## Mitochondrial import receptor subunit TOM22 homolog (TOMM22), Sus scrofa [F1SLC2]

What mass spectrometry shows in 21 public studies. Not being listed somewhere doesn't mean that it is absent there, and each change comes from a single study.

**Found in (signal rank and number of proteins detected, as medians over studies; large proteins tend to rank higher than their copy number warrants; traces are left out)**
duodenum; #630 of 3500 (1 study)
anterior pituitary cells; #870 of 6400 (1 study)
heart; #590 of 2400 (1 study)
distal colon; #720 of 3200 (1 study)
IPEC-J2 cells (Sus scrofa with Salmonella enterica); #680 of 2100 (1 study)
IPEC-J2 cells; #730 of 2000 (1 study)
liver; #1300 of 5600 (1 study)
breast; #800 of 2200 (1 study)
proximal colon; #1000 of 3500 (1 study)
jejunum; #1000 of 3500 (1 study)
heart left ventricle; #870 of 2400 (2 studies, 870 to 880)
pancreatic ductal organoids; #1600 of 8300 (1 study)
longissimus dorsi muscle; #1400 of 5100 (1 study)
cecum; #1200 of 3500 (1 study)
sperm; #930 of 1800 (1 study)
caudate nucleus; #1700 of 5100 (1 study)
sperm; #1000 of 1700 (1 study)
stomach pylorus; #1400 of 3000 (1 study)
skeletal muscle; #1500 of 3000 (1 study)
granulosa cells; #1800 of 3700 (2 studies, 960 to 2700)
endometrium; #2200 of 5100 (1 study)
ileum; #1800 of 3300 (1 study)
cerebral cortex; #2200 of 4600 (1 study)
lung; #2300 of 4600 (1 study)
peripheral blood mononuclear cells; #1800 of 2800 (1 study)
pancreas; #3000 of 6500 (2 studies, 2000 to 4000)

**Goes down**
6 months vs 0 months old, large-body Lijiang pigs, in longissimus dorsi muscle of large-body Lijiang pigs: 2.4x (n=3)
6 months vs 0 months old, small-body Lijiang pigs, in longissimus dorsi muscle of small-body Lijiang pigs: 2.3x (n=3)